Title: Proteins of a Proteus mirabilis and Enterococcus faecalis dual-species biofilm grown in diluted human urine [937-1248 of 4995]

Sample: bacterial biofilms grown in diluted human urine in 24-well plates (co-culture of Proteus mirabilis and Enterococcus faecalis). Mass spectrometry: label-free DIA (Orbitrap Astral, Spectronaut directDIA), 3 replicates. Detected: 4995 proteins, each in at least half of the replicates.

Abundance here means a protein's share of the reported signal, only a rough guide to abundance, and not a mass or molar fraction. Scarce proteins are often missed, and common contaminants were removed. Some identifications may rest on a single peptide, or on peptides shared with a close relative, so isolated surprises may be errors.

id	description	organism	abundance (%)
WP_002356118.1	lipoprotein		0.019
WP_004246288.1	protease modulator HflC		0.019
proA	Gamma-glutamyl phosphate reductase	Enterococcus faecalis	0.019
WP_004244579.1	L-asparaginase 2		0.019
WP_004244298.1	carbamate kinase		0.019
fmt	Methionyl-tRNA formyltransferase	Enterococcus faecalis	0.019
WP_012368419.1			0.018
WP_012367584.1	class 1b ribonucleoside-diphosphate reductase subunit beta		0.018
WP_232464486.1			0.018
hprK	HPr kinase/phosphorylase	Enterococcus faecalis	0.018
WP_004249060.1	Der GTPase-activating protein YihI		0.018
WP_004242574.1	carboxy terminal-processing peptidase		0.018
WP_002373575.1			0.018
lpoB	Penicillin-binding protein activator LpoB	Proteus mirabilis	0.018
WP_004249670.1	ECA polysaccharide chain length modulation protein		0.018
glyQ	Glycine--tRNA ligase alpha subunit	Proteus mirabilis	0.018
WP_001216368.1	50S ribosomal protein L17		0.018
WP_002357699.1	ABC transporter ATP-binding protein		0.018
WP_012368498.1	isocitrate lyase		0.018
hldE	Bifunctional protein HldE	Proteus mirabilis	0.018
WP_004246872.1	cAMP-activated global transcriptional regulator CRP		0.018
WP_004245385.1	cell division ATP-binding protein FtsE		0.018
WP_004247100.1	alpha/beta hydrolase YcfP		0.018
WP_004246421.1	MIP/aquaporin family protein		0.018
WP_004244986.1	GTP diphosphokinase		0.018
WP_004249446.1	tellurium resistance membrane protein TerD		0.018
WP_004243892.1			0.018
WP_002356883.1	TetR/AcrR family transcriptional regulator		0.018
WP_004247992.1	ribonuclease D		0.018
WP_002355221.1	ring-cleaving dioxygenase		0.018
WP_004242825.1	Re/Si-specific NAD(P)(+) transhydrogenase subunit beta		0.018
WP_012367556.1			0.018
WP_002356461.1	1-acyl-sn-glycerol-3-phosphate acyltransferase		0.018
WP_004245452.1	envelope stress response activation lipoprotein NlpE		0.018
WP_002413972.1			0.018
WP_002413551.1			0.018
WP_002357599.1	tetratricopeptide repeat protein		0.017
WP_012367803.1			0.017
purH	Bifunctional purine biosynthesis protein PurH	Proteus mirabilis	0.017
WP_004247111.1	peptidase T		0.017
WP_002414131.1			0.017
WP_004243847.1	Fe-S cluster assembly scaffold IscU		0.017
WP_002413513.1			0.017
WP_004243134.1	Grx4 family monothiol glutaredoxin		0.017
kdsB	3-deoxy-manno-octulosonate cytidylyltransferase	Proteus mirabilis	0.017
WP_004244995.1	bifunctional glycosyl transferase/transpeptidase		0.017
WP_004248708.1	Rcs stress response system protein RcsF		0.017
WP_004244566.1	leucine-responsive transcriptional regulator Lrp		0.017
rpsP	Small ribosomal subunit protein bS16	Proteus mirabilis	0.017
WP_002414068.1			0.017
guaA	GMP synthase [glutamine-hydrolyzing]	Proteus mirabilis	0.017
WP_002359733.1	histidine phosphatase family protein		0.017
thyA	Thymidylate synthase	Enterococcus faecalis	0.017
WP_002356327.1	DUF805 domain-containing protein		0.017
WP_002362589.1	carbamate kinase		0.017
apt	Adenine phosphoribosyltransferase	Proteus mirabilis	0.017
dapB	4-hydroxy-tetrahydrodipicolinate reductase	Proteus mirabilis	0.017
WP_002355357.1	class 1b ribonucleoside-diphosphate reductase subunit beta		0.017
WP_004246871.1	acetylornithine/succinyldiaminopimelate transaminase		0.017
WP_000896498.1	F0F1 ATP synthase subunit gamma		0.017
WP_000301864.1	50S ribosomal protein L2		0.017
WP_012367651.1	uroepithelial cell adherence major pilin UcaA		0.017
WP_004246343.1	dTDP-4-amino-4,6-dideoxygalactose transaminase		0.017
WP_002356293.1	acetyl-CoA carboxylase, carboxyltransferase subunit beta		0.017
WP_004244302.1	hydrolase		0.017
tdh	L-threonine 3-dehydrogenase	Proteus mirabilis	0.017
WP_012367509.1			0.017
WP_012368046.1	aminodeoxychorismate synthase component 1		0.017
WP_002410309.1	citrate:proton symporter		0.017
WP_004249733.1	serine O-acetyltransferase		0.017
WP_004253016.1	Obg family GTPase CgtA		0.017
WP_002357640.1	Fur family transcriptional regulator		0.017
WP_002355616.1	amino acid ABC transporter ATP-binding protein		0.017
WP_004248583.1	metalloregulator ArsR/SmtB family transcription factor		0.017
nusB	Transcription antitermination protein NusB	Proteus mirabilis	0.017
WP_002359350.1	preprotein translocase subunit SecY		0.017
WP_004248170.1	linear amide C-N hydrolase		0.017
WP_004245250.1	LysR family transcriptional regulator		0.017
WP_004242630.1	L-2-hydroxyglutarate oxidase		0.017
WP_004248868.1	succinate dehydrogenase/fumarate reductase iron-sulfur subunit		0.017
WP_004248955.1	protein CreA		0.017
WP_002355354.1	MgtC/SapB family protein		0.017
WP_004246629.1	ribulose-phosphate 3-epimerase		0.017
WP_004243179.1	hemin ABC transporter substrate-binding protein		0.017
WP_004244764.1	bifunctional chorismate mutase/prephenate dehydratase		0.017
rlmE	Ribosomal RNA large subunit methyltransferase E	Proteus mirabilis	0.017
WP_000729186.1	50S ribosomal protein L24		0.017
WP_002363736.1	fructokinase ScrK		0.016
WP_012368321.1			0.016
WP_004249705.1	bifunctional aspartate kinase/homoserine dehydrogenase II		0.016
WP_002399070.1	GNAT family N-acetyltransferase		0.016
npdA	NAD-dependent protein deacylase	Proteus mirabilis	0.016
folD	Bifunctional protein FolD	Proteus mirabilis	0.016
gpmB	Probable phosphoglycerate mutase GpmB	Proteus mirabilis	0.016
WP_002356894.1	dTDP-glucose 4,6-dehydratase		0.016
WP_002385681.1	YbaB/EbfC family nucleoid-associated protein		0.016
WP_004249975.1	DUF411 domain-containing protein		0.016
WP_080008743.1			0.016
WP_004243451.1	lipid kinase YegS		0.016
WP_012368531.1			0.016
WP_004246538.1	formate dehydrogenase cytochrome b556 subunit		0.016
WP_004250754.1	peptide MFS transporter		0.016
WP_004246867.1	peptide deformylase		0.016
WP_004245304.1	LPS export ABC transporter ATP-binding protein		0.016
tdc	L-tyrosine decarboxylase	Enterococcus faecalis	0.016
WP_012368868.1	VirB3 family type IV secretion system protein		0.016
WP_012368662.1	glycine C-acetyltransferase		0.016
WP_002363309.1	uracil-DNA glycosylase		0.016
WP_012368443.1			0.016
WP_232504902.1	S24 family peptidase		0.016
WP_002355875.1	transcription antitermination factor NusB		0.016
WP_004245439.1	5-oxoprolinase subunit PxpA		0.016
WP_002355728.1	alanine racemase		0.016
WP_000428182.1	TonB-dependent receptor		0.016
WP_002381336.1	pur operon repressor		0.016
WP_004246363.1	threonine ammonia-lyase, biosynthetic		0.016
ligA	DNA ligase	Proteus mirabilis	0.016
WP_000096640.1	pyridoxine/pyridoxal/pyridoxamine kinase		0.016
WP_012368695.1			0.016
WP_012368035.1	arsenate reductase (glutaredoxin)		0.016
WP_012367985.1			0.016
WP_004246851.1	DUF1090 domain-containing protein		0.016
WP_012367999.1	DUF2594 family protein		0.016
WP_012368236.1			0.016
WP_004246661.1	universal stress protein UspA		0.016
WP_002413321.1			0.016
WP_029656024.1			0.016
WP_004246033.1	CNNM family magnesium/cobalt transport protein CorC		0.016
WP_004250030.1	methylenetetrahydrofolate reductase		0.016
WP_000628258.1	pyruvate:ferredoxin (flavodoxin) oxidoreductase		0.016
WP_002391397.1	signal recognition particle-docking protein FtsY		0.016
WP_004249947.1	YicC/YloC family endoribonuclease		0.016
WP_002378005.1	UDP-N-acetylmuramoyl-L-alanyl-D-glutamate--L-lysine ligase		0.016
WP_004246221.1	efflux RND transporter periplasmic adaptor subunit		0.016
WP_012368774.1			0.016
WP_002356004.1	hypothetical protein		0.016
WP_041707155.1	DEAD/DEAH box helicase		0.016
WP_000588838.1	ABC transporter ATP-binding protein		0.016
WP_012367502.1	ATP-dependent helicase HrpB		0.016
WP_026090407.1	FAD assembly factor SdhE		0.016
WP_002357409.1	bifunctional pyr operon transcriptional regulator/uracil phosphoribosyltransferase PyrR		0.016
WP_001232925.1	DNA-binding transcriptional regulator RtcR		0.016
WP_004243496.1	FliC/FljB family flagellin		0.016
WP_004246900.1	transcription termination/antitermination protein NusG		0.016
WP_004248870.1	glycerophosphodiester phosphodiesterase		0.016
WP_002385841.1	hypothetical protein		0.016
dnaJ	Chaperone protein DnaJ	Proteus mirabilis	0.016
mnmG	tRNA uridine 5-carboxymethylaminomethyl modification enzyme MnmG	Enterococcus faecalis	0.016
WP_004250050.1	Tex family protein		0.016
WP_004249528.1	tyrosine-protein phosphatase		0.015
WP_002414386.1			0.015
WP_004247807.1	elongation factor P-like protein YeiP		0.015
WP_004245715.1	DUF4156 domain-containing protein		0.015
WP_004242658.1	redox-regulated ATPase YchF		0.015
nfo	Probable endonuclease 4	Enterococcus faecalis	0.015
WP_004248228.1	exodeoxyribonuclease III		0.015
WP_012368373.1	dynamin family protein		0.015
WP_004244244.1	ribosome-associated protein YbcJ		0.015
WP_002362189.1	pyrroline-5-carboxylate reductase		0.015
WP_004243254.1	formyltetrahydrofolate deformylase		0.015
WP_004249177.1	bifunctional O-acetylhomoserine aminocarboxypropyltransferase/cysteine synthase		0.015
WP_004242561.1	non-heme ferritin		0.015
WP_012368462.1			0.015
WP_004246404.1	hypothetical protein		0.015
WP_002361456.1	RNA-binding cell elongation regulator Jag/EloR		0.015
WP_004245216.1	SEL1-like repeat protein		0.015
WP_004245120.1	(2E,6E)-farnesyl diphosphate synthase		0.015
nfo	Probable endonuclease 4	Proteus mirabilis	0.015
WP_014525010.1			0.015
WP_012368106.1			0.015
WP_004248939.1	phage holin family protein		0.015
WP_000991370.1	acid-sensing system DNA-binding response regulator EvgA		0.015
WP_002360586.1	transporter substrate-binding domain-containing protein		0.015
WP_004243055.1	23S rRNA pseudouridine(2605) synthase RluB		0.015
WP_004248538.1	oxidative stress defense protein		0.015
WP_004245104.1	cytochrome o ubiquinol oxidase subunit III		0.015
WP_012367519.1	TonB-dependent siderophore receptor		0.015
WP_012367761.1			0.015
WP_002361624.1	sugar-phosphatase		0.015
WP_004245554.1	DNA topoisomerase IV subunit B		0.015
WP_002360061.1	ROK family protein		0.015
WP_026090527.1	DUF493 family protein YbeD		0.015
WP_012368834.1			0.015
WP_002357298.1	phosphate ABC transporter substrate-binding protein PstS		0.015
WP_000024951.1	ketol-acid reductoisomerase		0.015
hslO	33 kDa chaperonin	Proteus mirabilis	0.015
WP_000284050.1	D-sedoheptulose 7-phosphate isomerase		0.015
WP_004246790.1	phosphate ABC transporter substrate-binding protein PstS		0.015
WP_002363261.1	ABC transporter permease		0.015
WP_004245446.1	methionine ABC transporter ATP-binding protein MetN		0.015
WP_002413422.1	glycine cleavage system protein H		0.015
WP_004244108.1	cell division protein FtsZ		0.015
WP_004243316.1	stationary-phase-induced ribosome-associated protein		0.015
WP_004243225.1	type 1 fimbrial major subunit FimA		0.015
WP_004244676.1	intermembrane transport protein PqiB		0.015
WP_004246096.1	CDP-diacylglycerol--serine O-phosphatidyltransferase		0.015
ribB	3,4-dihydroxy-2-butanone 4-phosphate synthase	Proteus mirabilis	0.015
WP_004246819.1	bifunctional GTP diphosphokinase/guanosine-3',5'-bis pyrophosphate 3'-pyrophosphohydrolase		0.015
WP_001273166.1	multidrug efflux RND transporter permease AcrD		0.015
WP_004243160.1	cysteine desulfurase SufS		0.015
WP_012368279.1			0.015
rpsF	Small ribosomal subunit protein bS6	Proteus mirabilis	0.015
WP_012367585.1			0.015
WP_000103754.1	acyl carrier protein		0.015
WP_002357703.1	thioredoxin		0.015
WP_002356050.1	DNA repair protein RadA		0.015
WP_012367885.1	Slp family lipoprotein		0.015
WP_002357262.1	branched-chain amino acid aminotransferase		0.015
purM	Phosphoribosylformylglycinamidine cyclo-ligase	Proteus mirabilis	0.015
WP_001295175.1	multidrug efflux MFS transporter periplasmic adaptor subunit EmrA		0.015
frdC	Fumarate reductase subunit C	Proteus mirabilis	0.015
WP_002367107.1	FtsW/RodA/SpoVE family cell cycle protein		0.015
WP_012367681.1	3-mercaptopyruvate sulfurtransferase		0.015
WP_012368702.1	dTDP-glucose 4,6-dehydratase		0.015
prfA	Peptide chain release factor 1	Proteus mirabilis	0.014
cmk	Cytidylate kinase	Proteus mirabilis	0.014
WP_002356745.1	rRNA maturation RNase YbeY		0.014
gppA	Guanosine-5'-triphosphate,3'-diphosphate pyrophosphatase	Proteus mirabilis	0.014
WP_012368075.1	NADH:flavin oxidoreductase/NADH oxidase		0.014
WP_002363430.1	HAMP domain-containing histidine kinase		0.014
WP_000941212.1	50S ribosomal protein L16		0.014
udk	Uridine kinase	Proteus mirabilis	0.014
WP_004245891.1	spermidine/putrescine ABC transporter ATP-binding protein PotA		0.014
WP_000356797.1	DUF4132 domain-containing protein YehI		0.014
WP_002414113.1			0.014
WP_002356371.1	stage 0 sporulation family protein		0.014
WP_012367909.1			0.014
WP_004248652.1	LPS O-antigen length regulator Wzz(fepE)		0.014
dnaN	Beta sliding clamp	Proteus mirabilis	0.014
aspS	Aspartate--tRNA ligase	Proteus mirabilis	0.014
WP_004247811.1	DNA-binding transcriptional regulator YeiE		0.014
WP_004242908.1	RidA family protein		0.014
WP_004248565.1	peptidoglycan glycosyltransferase FtsI		0.014
WP_012368119.1			0.014
WP_004246242.1	dihydropteroate synthase		0.014
WP_004245039.1	hypoxanthine phosphoribosyltransferase		0.014
WP_004245025.1	FTR1 family protein		0.014
WP_002378232.1	Cof-type HAD-IIB family hydrolase		0.014
WP_004245927.1	homoserine O-succinyltransferase		0.014
WP_000529945.1	30S ribosomal protein S3		0.014
WP_012368723.1			0.014
WP_004243902.1	ATP-dependent RNA helicase SrmB		0.014
WP_004245127.1	ribose operon transcriptional repressor RbsR		0.014
WP_004251042.1	putative quinol monooxygenase		0.014
WP_002356687.1	pyruvate carboxylase		0.014
WP_004243737.1	aspartate-semialdehyde dehydrogenase		0.014
WP_004246512.1	membrane protein insertase YidC		0.014
WP_002360193.1	response regulator transcription factor		0.014
WP_002355941.1	Cof-type HAD-IIB family hydrolase		0.014
gpt	Xanthine-guanine phosphoribosyltransferase	Proteus mirabilis	0.014
WP_002361935.1	cell division ATP-binding protein FtsE		0.014
WP_002363908.1	V-type ATPase subunit		0.014
WP_004243502.1	hypothetical protein		0.014
WP_012368881.1	hypothetical protein		0.014
WP_012368746.1			0.014
WP_004244449.1	molybdenum-dependent transcriptional regulator		0.014
WP_012367972.1	TonB system transport protein TonB		0.014
WP_004246861.1	YihD family protein		0.014
WP_012367745.1	2,5-didehydrogluconate reductase DkgB		0.014
WP_016265898.1	selenate/tellurate reductase subunit YnfF		0.014
WP_002358330.1	histidine phosphatase family protein		0.014
WP_002354938.1	phosphate acyltransferase PlsX		0.014
WP_002381996.1	DUF378 domain-containing protein		0.014
WP_004245953.1	ParA family protein		0.014
WP_002355918.1	PTS sugar transporter subunit IIB		0.014
WP_004245312.1	nucleoside diphosphate kinase regulator		0.014
WP_000775540.1	succinate dehydrogenase flavoprotein subunit		0.014
WP_002363997.1	aldose 1-epimerase family protein		0.014
gshA	Glutamate--cysteine ligase	Proteus mirabilis	0.014
plsB	Glycerol-3-phosphate acyltransferase	Proteus mirabilis	0.014
WP_002362017.1	ribosome maturation factor RimM		0.014
WP_002361532.1	iron-hydroxamate ABC transporter substrate-binding protein		0.014
WP_014525051.1			0.014
WP_002355012.1	PepSY domain-containing protein		0.014
WP_002360569.1	PBP1A family penicillin-binding protein		0.014
WP_012367568.1			0.013
arnC	Undecaprenyl-phosphate 4-deoxy-4-formamido-L-arabinose transferase	Proteus mirabilis	0.013
WP_012367674.1	pyridoxal phosphatase		0.013
WP_004247008.1	DUF1869 domain-containing protein		0.013
WP_002413878.1			0.013
WP_001304288.1	methyl-accepting chemotaxis protein II		0.013
WP_041707114.1			0.013
WP_004242778.1	long-chain-fatty-acid--CoA ligase FadD		0.013
WP_002379833.1			0.013
WP_004245505.1	N-acetylmuramoyl-L-alanine amidase AmiC		0.013
hemE	Uroporphyrinogen decarboxylase	Proteus mirabilis	0.013
pyrD	Dihydroorotate dehydrogenase (quinone)	Proteus mirabilis	0.013
WP_012368688.1	elongation factor Tu		0.013
WP_012368460.1	lytic polysaccharide monooxygenase		0.013
minC	Probable septum site-determining protein MinC	Proteus mirabilis	0.013
WP_002406194.1			0.013
WP_002356797.1	hypothetical protein		0.013
WP_012368326.1	glutathionylspermidine synthase family protein		0.013
WP_012368126.1	alpha-2-macroglobulin		0.013
WP_002408743.1			0.013
WP_002381968.1	aspartate-semialdehyde dehydrogenase		0.013
WP_002394768.1			0.013
WP_002414009.1			0.013
WP_002355902.1	YggT family protein		0.013
WP_000737621.1	histidine ABC transporter substrate-binding protein HisJ		0.013
WP_012368829.1	MDR family oxidoreductase		0.013
WP_004253041.1	oligoribonuclease		0.013
WP_002413955.1			0.013
WP_002365186.1	multidrug efflux ABC transporter subunit EfrB		0.013
WP_012368818.1			0.013
WP_000847559.1	50S ribosomal protein L13		0.013
WP_004249100.1	dipeptide ABC transporter permease DppC		0.013
WP_004246075.1	glycine betaine/L-proline ABC transporter ATP-binding protein ProV		0.013
WP_277749576.1			0.013
WP_004244554.1	ATP-dependent endonuclease		0.013
WP_004244530.1	SDR family oxidoreductase		0.013
WP_004242632.1	TRAP transporter permease		0.013